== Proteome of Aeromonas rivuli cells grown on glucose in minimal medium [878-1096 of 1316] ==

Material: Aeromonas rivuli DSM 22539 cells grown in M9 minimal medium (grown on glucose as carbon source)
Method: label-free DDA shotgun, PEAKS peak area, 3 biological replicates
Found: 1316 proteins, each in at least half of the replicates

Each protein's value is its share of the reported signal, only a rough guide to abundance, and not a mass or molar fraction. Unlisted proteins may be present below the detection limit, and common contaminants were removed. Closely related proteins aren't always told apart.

WP_224432311.1, dihydropteroate synthase: 50 ppm
WP_224432510.1, cytochrome o ubiquinol oxidase subunit II: 50 ppm
WP_042044311.1, phosphoenolpyruvate carboxykinase (ATP): 50 ppm
WP_042039493.1, RsmB/NOP family class I SAM-dependent RNA methyltransferase: 49 ppm
WP_232301973.1, methyl-accepting chemotaxis protein: 49 ppm, seen in 2 of 3
WP_042040832.1, glutamyl-tRNA reductase: 49 ppm
WP_042043227.1, DNA polymerase III subunit gamma/tau: 49 ppm
WP_198135290.1, 2-C-methyl-D-erythritol 4-phosphate cytidylyltransferase: 49 ppm
WP_042042959.1, tRNA-modifying protein YgfZ: 48 ppm
WP_042043695.1, flagellar motor protein: 48 ppm, seen in 2 of 3
WP_042041306.1, phosphatidylglycerophosphatase A: 47 ppm
WP_042044096.1, hydrogen peroxide-inducible genes activator: 47 ppm, seen in 2 of 3
WP_224431209.1, GNAT family N-acetyltransferase: 47 ppm
WP_042039738.1, inactive transglutaminase family protein: 47 ppm
WP_042039623.1: 47 ppm
WP_042042926.1, acetyl-CoA C-acyltransferase: 47 ppm, seen in 2 of 3
WP_224432055.1, tol-pal system protein YbgF: 47 ppm
WP_005892507.1, DUF1127 domain-containing protein: 47 ppm
WP_042039492.1, Grx4 family monothiol glutaredoxin: 47 ppm, seen in 2 of 3
WP_224431566.1, hypothetical protein: 47 ppm
WP_042042766.1, hypothetical protein: 47 ppm
WP_224432101.1, TetR/AcrR family transcriptional regulator: 46 ppm
WP_224432754.1, 30S ribosomal protein S12 methylthiotransferase accessory factor YcaO: 46 ppm
WP_042039658.1, phosphate ABC transporter ATP-binding protein PstB: 46 ppm, seen in 2 of 3
WP_224432438.1, NAD-dependent malic enzyme: 46 ppm
WP_224431344.1, tetratricopeptide repeat protein: 46 ppm
WP_042042645.1, protein-export chaperone SecB: 46 ppm, seen in 2 of 3
WP_224431215.1, phosphoribosylamine--glycine ligase: 45 ppm, seen in 2 of 3
WP_042044354.1, type II secretion system GspH family protein: 45 ppm, seen in 2 of 3
WP_224431295.1, 23S rRNA (guanosine(2251)-2'-O)-methyltransferase RlmB: 45 ppm, seen in 2 of 3
WP_042040296.1, anthranilate phosphoribosyltransferase: 44 ppm
WP_042044214.1, Rrf2 family transcriptional regulator: 44 ppm
WP_224432528.1, anthranilate synthase component 1: 44 ppm
WP_042040889.1, elongation factor P: 44 ppm
WP_042041632.1, LPS export ABC transporter permease LptG: 44 ppm
WP_042042974.1, DUF1456 family protein: 44 ppm
WP_224431898.1, cell division protein ZapE: 44 ppm
WP_005909680.1, shikimate kinase AroK: 44 ppm
WP_042042246.1, glycine cleavage system aminomethyltransferase GcvT: 44 ppm
WP_224431248.1, uroporphyrinogen decarboxylase: 44 ppm
WP_224431748.1, ribosome biogenesis GTP-binding protein YihA/YsxC: 43 ppm
WP_042039713.1, glutamine--tRNA ligase: 43 ppm, seen in 2 of 3
WP_042042961.1, L-aspartate oxidase: 43 ppm
WP_042042400.1, fatty acid metabolism transcriptional regulator FadR: 43 ppm
WP_042042917.1, orotidine-5'-phosphate decarboxylase: 43 ppm
WP_042044111.1, c-type cytochrome: 42 ppm
WP_042044022.1, bifunctional UDP-N-acetylglucosamine diphosphorylase/glucosamine-1-phosphate N-acetyltransferase GlmU: 42 ppm
WP_042042326.1, hypothetical protein: 42 ppm
WP_224432602.1, class II glutamine amidotransferase: 42 ppm, seen in 2 of 3
WP_042041757.1, DUF1993 domain-containing protein: 41 ppm
WP_042041196.1, non-heme ferritin: 41 ppm
WP_042042224.1, D-alanyl-D-alanine carboxypeptidase/D-alanyl-D-alanine-endopeptidase: 41 ppm
WP_042041284.1, NAD(P)H nitroreductase: 41 ppm
WP_042041987.1, methyl-accepting chemotaxis protein: 41 ppm
WP_042043671.1, diacylglycerol kinase: 40 ppm
WP_042042965.1, MucB/RseB C-terminal domain-containing protein: 40 ppm
WP_224430486.1, histidinol-phosphate transaminase: 40 ppm
WP_042042245.1, glycine cleavage system protein GcvH: 39 ppm
WP_042040969.1, oligoribonuclease: 39 ppm
WP_042040877.1, fumarate reductase: 39 ppm
WP_224432970.1, SulP family inorganic anion transporter: 39 ppm
WP_042043118.1, PilZ domain-containing protein: 39 ppm, seen in 2 of 3
WP_224432608.1, ABC transporter permease subunit: 38 ppm
WP_042039661.1, ABC transporter permease subunit: 38 ppm
WP_042041615.1, purine-nucleoside phosphorylase: 38 ppm
WP_042043206.1, imidazole glycerol phosphate synthase subunit HisF: 38 ppm, seen in 2 of 3
WP_042042488.1, endolytic transglycosylase MltG: 38 ppm
WP_042040761.1, type I methionyl aminopeptidase: 38 ppm
WP_042040192.1, TonB-dependent hemoglobin/transferrin/lactoferrin family receptor: 37 ppm
WP_042039676.1, methyltransferase domain-containing protein: 37 ppm
WP_042044001.1, tRNA uridine-5-carboxymethylaminomethyl(34) synthesis GTPase MnmE: 37 ppm, seen in 2 of 3
WP_042042086.1, peptidylprolyl isomerase: 37 ppm, seen in 2 of 3
WP_042040040.1, type VI secretion system tip protein VgrG: 37 ppm
WP_042041575.1, SDR family oxidoreductase: 36 ppm
WP_224431234.1, MucB/RseB C-terminal domain-containing protein: 36 ppm, seen in 2 of 3
WP_042042866.1, B3/4 domain-containing protein: 36 ppm
WP_042040389.1, putative 4-hydroxy-4-methyl-2-oxoglutarate aldolase: 36 ppm
WP_224432462.1, putative 4-hydroxy-4-methyl-2-oxoglutarate aldolase: 36 ppm
WP_042042201.1, hypothetical protein: 36 ppm, seen in 2 of 3
WP_198135207.1, autotransporter assembly complex protein TamA: 36 ppm
WP_042041916.1, phospholipid-binding protein MlaC: 36 ppm
WP_042040222.1, bifunctional UDP-sugar hydrolase/5'-nucleotidase UshA: 36 ppm, seen in 2 of 3
WP_157014057.1, imidazole glycerol phosphate synthase subunit HisH: 35 ppm
WP_042043575.1, DUF2750 domain-containing protein: 35 ppm
WP_042042646.1, NAD(P)H-dependent glycerol-3-phosphate dehydrogenase: 35 ppm
WP_224431465.1, NAD(P)H-dependent glycerol-3-phosphate dehydrogenase: 35 ppm
WP_042041783.1, methyl-accepting chemotaxis protein: 35 ppm
WP_042044011.1, ParA family protein: 35 ppm
WP_224430889.1, heme lyase CcmF/NrfE family subunit: 35 ppm
WP_042039985.1, superoxide dismutase: 35 ppm
WP_005907197.1, bifunctional 2-polyprenyl-6-hydroxyphenol methylase/3-demethylubiquinol 3-O-methyltransferase UbiG: 35 ppm, seen in 2 of 3
WP_224431570.1, YicC family protein: 35 ppm
WP_042040948.1, assimilatory sulfite reductase (NADPH) flavoprotein subunit: 34 ppm
WP_042040807.1, tyrosine--tRNA ligase: 34 ppm, seen in 2 of 3
WP_224432935.1, recombinase RecA: 34 ppm
WP_224432949.1, 4-hydroxythreonine-4-phosphate dehydrogenase PdxA: 34 ppm
WP_042042921.1, GTP cyclohydrolase II: 34 ppm
WP_042043017.1, FxsA family protein: 33 ppm
WP_224432683.1, rhodanese-like domain-containing protein: 33 ppm
WP_042042210.1, murein tripeptide/oligopeptide ABC transporter ATP binding protein OppF: 33 ppm
WP_224431536.1, SDR family oxidoreductase: 33 ppm
WP_042041994.1, bifunctional methionine sulfoxide reductase B/A protein: 33 ppm
WP_005891844.1, met regulon transcriptional regulator MetJ: 33 ppm
WP_042043764.1, tetratricopeptide repeat protein: 33 ppm
WP_042041214.1, bifunctional GTP diphosphokinase/guanosine-3' 5'-bis pyrophosphate 3'-pyrophosphohydrolase: 33 ppm
WP_042040639.1, FKBP-type peptidyl-prolyl cis-trans isomerase: 33 ppm
WP_224432570.1, ROK family transcriptional regulator: 33 ppm
WP_042039675.1, ribonuclease HI: 33 ppm
WP_224432475.1, BCCT family transporter: 33 ppm
WP_042041089.1, penicillin-binding protein 1B: 33 ppm
WP_042044343.1, TIGR02099 family protein: 32 ppm
WP_224430672.1, electron transport complex subunit RsxC: 32 ppm
WP_005903964.1, ribosome assembly RNA-binding protein YhbY: 32 ppm
WP_042043146.1, DUF2750 domain-containing protein: 32 ppm, seen in 2 of 3
WP_042039709.1, phosphoglucomutase (alpha-D-glucose-1 6-bisphosphate-dependent): 32 ppm
WP_224432486.1, TolC family protein: 31 ppm, seen in 2 of 3
WP_224430653.1, dihydroorotase: 31 ppm
WP_042041408.1, siderophore amonabactin TonB-dependent receptor: 31 ppm, seen in 2 of 3
WP_042043670.1, 3-deoxy-7-phosphoheptulonate synthase: 31 ppm
WP_224432768.1, hypothetical protein: 31 ppm, seen in 2 of 3
WP_042039725.1, glucosamine-6-phosphate deaminase: 31 ppm, seen in 2 of 3
WP_224430943.1, type VI secretion system tip protein VgrG: 31 ppm
WP_042044294.1, ADP compounds hydrolase NudE: 31 ppm
WP_042044350.1, hypothetical protein: 31 ppm
WP_042040979.1, flagellar biosynthetic protein FliO: 31 ppm, seen in 2 of 3
WP_224432796.1, response regulator: 30 ppm, seen in 2 of 3
WP_224430537.1, transcription-repair coupling factor: 30 ppm
WP_042043117.1, transcription-repair coupling factor: 30 ppm
WP_042040944.1, Tim44-like domain-containing protein: 30 ppm
WP_198135288.1, bifunctional tRNA (5-methylaminomethyl-2-thiouridine)(34)-methyltransferase MnmD/FAD-dependent 5-carboxymethylaminomethyl-2-thiouridine(34) oxidoreductase MnmC: 30 ppm
WP_042043859.1, type VI secretion system baseplate subunit TssK: 30 ppm
WP_042040004.1, sodium:proton antiporter: 30 ppm
WP_042041739.1, methylglyoxal synthase: 30 ppm
WP_224432995.1, long-chain-fatty-acid--CoA ligase FadD: 30 ppm, seen in 2 of 3
WP_224431319.1, Dyp-type peroxidase: 30 ppm
WP_042042406.1, serine/threonine transporter SstT: 29 ppm
WP_224432053.1, cytochrome d ubiquinol oxidase subunit II: 29 ppm, seen in 2 of 3
WP_042043729.1, alkyl hydroperoxide reductase subunit F: 29 ppm
WP_042040723.1, lipoprotein: 29 ppm
WP_224431560.1, PIG-L family deacetylase: 29 ppm, seen in 2 of 3
WP_224431384.1, M24B family metallopeptidase: 29 ppm
WP_042041912.1, KpsF/GutQ family sugar-phosphate isomerase: 29 ppm
WP_042044194.1, 4-hydroxy-3-methylbut-2-enyl diphosphate reductase: 28 ppm
WP_042041923.1, transglycosylase domain-containing protein: 28 ppm
WP_224432320.1, tRNA 5-hydroxyuridine modification protein YegQ: 28 ppm
WP_042042303.1, FAD-dependent 2-octaprenylphenol hydroxylase: 28 ppm, seen in 2 of 3
WP_224430510.1, hydrolase: 28 ppm
WP_042043175.1, hydrolase: 28 ppm
WP_042043915.1, uridine phosphorylase: 28 ppm
WP_052448153.1, S-type pyocin domain-containing protein: 28 ppm
WP_224431082.1, SLC13 family permease: 28 ppm
WP_042041312.1, (2E 6E)-farnesyl diphosphate synthase: 28 ppm
WP_224432416.1, PatB family C-S lyase: 27 ppm
WP_224432336.1, SDR family oxidoreductase: 27 ppm, seen in 2 of 3
WP_005890729.1, aspartate carbamoyltransferase regulatory subunit: 27 ppm, seen in 2 of 3
pyrI, Aspartate carbamoyltransferase regulatory chain: 27 ppm, seen in 2 of 3
WP_042043212.1, histidinol-phosphate transaminase: 27 ppm, seen in 2 of 3
WP_042039941.1, NapC/NirT family cytochrome c: 27 ppm, seen in 2 of 3
WP_157013884.1, homoserine kinase: 27 ppm
WP_224431401.1, LTA synthase family protein: 26 ppm, seen in 2 of 3
WP_224430746.1, alpha/beta hydrolase: 26 ppm
WP_042039907.1, Trk system potassium transporter TrkA: 26 ppm
WP_042041624.1, NupC/NupG family nucleoside CNT transporter: 26 ppm
WP_232301949.1, H(+)/Cl(-) exchange transporter ClcA: 26 ppm
WP_042040762.1, bifunctional uridylyltransferase/uridylyl-removing protein GlnD: 25 ppm, seen in 2 of 3
WP_224432833.1, ATP-dependent RNA helicase HrpA: 25 ppm
WP_042044193.1, type IV pilin protein: 25 ppm
WP_198135266.1, retention module-containing protein: 25 ppm
WP_042044255.1, tetratricopeptide repeat protein: 25 ppm, seen in 2 of 3
WP_042040959.1, octaprenyl diphosphate synthase: 25 ppm
WP_224432322.1, cysteine desulfurase-like protein: 25 ppm
WP_042044320.1, exoribonuclease II: 24 ppm
WP_042041014.1, winged helix-turn-helix domain-containing protein: 24 ppm
WP_224431318.1, ATP-binding cassette domain-containing protein: 24 ppm
WP_042039543.1, DUF480 domain-containing protein: 24 ppm
WP_005307060.1, DNA-directed RNA polymerase subunit omega: 23 ppm, seen in 2 of 3
WP_042040156.1, molybdopterin adenylyltransferase: 23 ppm, seen in 2 of 3
WP_224432911.1, nicotinate phosphoribosyltransferase: 23 ppm
WP_042041485.1, YciK family oxidoreductase: 23 ppm
WP_042042633.1, bifunctional GNAT family N-acetyltransferase/hotdog fold thioesterase: 23 ppm
WP_042039688.1, LacI family DNA-binding transcriptional regulator: 23 ppm
WP_224430833.1, extracellular solute-binding protein: 22 ppm
WP_224432697.1, tetratricopeptide repeat protein: 22 ppm, seen in 2 of 3
WP_224431086.1, DUF1338 domain-containing protein: 22 ppm
WP_224430709.1, ribose-5-phosphate isomerase RpiA: 22 ppm
WP_042041711.1, ExeA family protein: 22 ppm
WP_224430634.1, lysine-sensitive aspartokinase 3: 22 ppm, seen in 2 of 3
WP_042042993.1, GatB/YqeY domain-containing protein: 22 ppm, seen in 2 of 3
WP_224431255.1, bifunctional methionine sulfoxide reductase B/A protein: 21 ppm, seen in 2 of 3
WP_042040555.1, flagellar motor switch protein FliM: 21 ppm, seen in 2 of 3
WP_224432609.1, phosphate ABC transporter permease PstA: 21 ppm, seen in 2 of 3
WP_042043749.1, Fe-S protein assembly chaperone HscA: 21 ppm
WP_224432690.1, Fe-S protein assembly chaperone HscA: 21 ppm
WP_224430952.1, NAD-dependent succinate-semialdehyde dehydrogenase: 21 ppm
WP_042041457.1, DsbA family protein: 21 ppm
WP_042040086.1, TRAP transporter permease: 21 ppm
WP_042041307.1, ABC transporter ATP-binding protein: 21 ppm
WP_224430957.1, Gfo/Idh/MocA family oxidoreductase: 21 ppm
WP_042042648.1, Fe-S biogenesis protein NfuA: 21 ppm, seen in 2 of 3
WP_224431862.1, L-cystine transporter: 21 ppm, seen in 2 of 3
WP_042042042.1, L-cystine transporter: 21 ppm, seen in 2 of 3
WP_224433064.1, iron-siderophore ABC transporter substrate-binding protein: 21 ppm
WP_042041009.1, hypothetical protein: 20 ppm
WP_224430848.1, NAD-dependent epimerase: 20 ppm
WP_005891007.1, BolA family iron metabolism protein IbaG: 20 ppm, seen in 2 of 3
WP_042042950.1, SulP family inorganic anion transporter: 20 ppm, seen in 2 of 3
WP_042040071.1, YfcZ/YiiS family protein: 20 ppm
WP_198135211.1, hypothetical protein: 20 ppm, seen in 2 of 3
WP_224432626.1, 3-deoxy-manno-octulosonate cytidylyltransferase: 20 ppm
WP_224430993.1, YdgA family protein: 20 ppm
WP_224433035.1, assimilatory sulfite reductase (NADPH) flavoprotein subunit: 20 ppm, seen in 2 of 3
WP_042040298.1, anthranilate synthase component 1: 20 ppm, seen in 2 of 3
WP_042044308.1, GspC family type II secretion system variant ExeC: 19 ppm, seen in 2 of 3
WP_224431675.1, glycosyltransferase family 9 protein: 19 ppm, seen in 2 of 3
WP_042040683.1, amino acid ABC transporter substrate-binding protein: 19 ppm, seen in 2 of 3
WP_005908538.1, protein TolR: 19 ppm, seen in 2 of 3
WP_224432487.1, DHH family phosphoesterase: 19 ppm
WP_042044038.1, 4-hydroxy-3-polyprenylbenzoate decarboxylase: 19 ppm
WP_042043461.1, nucleoid-associated protein YejK: 19 ppm